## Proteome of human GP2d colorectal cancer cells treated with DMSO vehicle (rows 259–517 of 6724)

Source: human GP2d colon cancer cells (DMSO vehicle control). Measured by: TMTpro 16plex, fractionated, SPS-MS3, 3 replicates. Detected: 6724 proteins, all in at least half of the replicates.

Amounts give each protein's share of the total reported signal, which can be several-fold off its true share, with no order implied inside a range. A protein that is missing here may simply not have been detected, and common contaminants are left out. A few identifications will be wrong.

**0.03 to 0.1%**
- ACO1
- ACTR3
- ADH5
- AIFM1
- AIMP1
- ALDH1B1
- ALYREF
- ANPEP
- ANXA11
- ANXA5
- API5
- ARCN1
- ARF3/ARF1
- ATIC
- ATP5PB
- BCAP31
- BCCIP
- BCLAF1
- BZW1
- CACYBP
- CANX
- CAPN1
- CD2AP
- CKB
- COMT
- COPB2
- COPG1
- CORO1C
- CTNNB1
- CTSD
- CTTN
- CUL1
- DBN1
- DDB1
- DDOST
- DDX5
- DDX6
- DECR1
- DEK
- DHX15
- DLAT
- DNAJA1
- DNAJA2
- DNAJC9
- DNM2
- DSG2
- ECH1
- ECI1
- ECPAS
- EIF1/EIF1B
- EIF2S1
- EIF2S2
- EIF2S3/EIF2S3B
- EIF3C/EIF3CL
- EIF3D
- EIF3J
- EIF3L
- EIF4E
- EIF4G2
- EPB41L2
- ERP29
- ETFB
- FABP5
- FARSB
- FEN1
- FKBP3
- FSCN1
- FTH1
- G6PD
- GARS1
- GFM1
- GGH
- GLG1
- GLRX3
- GLUD1/GLUD2
- GMPS
- GOLIM4
- GSPT1
- GSR
- GSTK1
- GSTP1
- H2AZ2/H2AZ1
- HADHB
- HDGF
- HDLBP
- HEATR1
- HMGB1
- HNRNPAB
- HNRNPDL
- HNRNPUL2
- HSD17B4
- HUWE1
- IARS2
- IDE
- IDH2
- IMPDH2
- IPO7
- KARS1
- KPNB1
- LIMA1
- LMNB1
- LRPAP1
- LYAR
- MACROH2A1
- MATR3
- MCCC1
- MCM2
- MCM3
- MCM4
- MCM7
- MDH1
- MDN1
- MGST1
- MLEC
- MRTO4
- MYBBP1A
- MYH14
- MYO18A
- MYO1B
- MYO1D
- NANS
- NARS1
- NDUFAF2
- NIT2
- NOP2
- NOP56
- NOP58
- NSF
- NSFL1C
- NSUN2
- NUDT5
- OAT
- OCIAD2
- OXCT1
- PAFAH1B3
- PAPSS2
- PARK7
- PARP4
- PCBP1
- PDCD11
- PDHB
- PDS5A
- PDXDC1
- PEBP1
- PEPD
- PFKL
- PFKM
- PGD
- PHB2
- PITRM1
- PLIN3
- PLS1
- PLS3
- POF1B
- PPID
- PPP1R1B
- PREP
- PRPF19
- PSIP1
- PSMA3
- PSMA7
- PSMB3
- PSMC4
- PSMC5
- PSMD13
- PSMD6
- PSME2
- PTMA
- PYCR1
- RAB14
- RAB7A
- RAD23B
- RAN
- RBM12
- RBM14
- RCC2
- RCN1
- RNH1
- RNPEP
- RPA1
- RPL12
- RPL13A
- RPL18
- RPL19
- RPL23
- RPL24
- RPL3
- RPL30
- RPL32
- RPL34
- RPL5
- RPS17
- RPS18
- RPS19
- RPS25
- RPS6KA1
- RPS8
- RRP12
- RSL1D1
- RTRAF
- SARS1
- SDHA
- SEC63
- SERPINB5
- SERPINH1
- SF3A1
- SF3A3
- SF3B1
- SF3B2
- SFN
- SHTN1
- SLK
- SMARCA5
- SMC2
- SMC3
- SNRPB/SNRPN
- SOD1
- SOD2
- SQOR
- SRP72
- SRRT
- SRSF5
- SSBP1
- SSRP1
- ST13/ST13P5
- STRAP
- STT3A
- SUGT1
- SYAP1
- SYNCRIP
- SYNE2
- TES
- TMED10
- TMED9
- TOMM70
- TOP1
- TPP2
- TRIM25
- TTC19
- TTLL12
- TUFM
- TWF1
- TXN
- TXNRD1
- UBE2I
- UBE2M
- UBE2N
- UPF1
- UQCRC2
- USP7
- USP9X
- UTP20
- VARS1
- VDAC3
- VPS26A
- WDR1
- XPO1
- XRCC5
- YWHAQ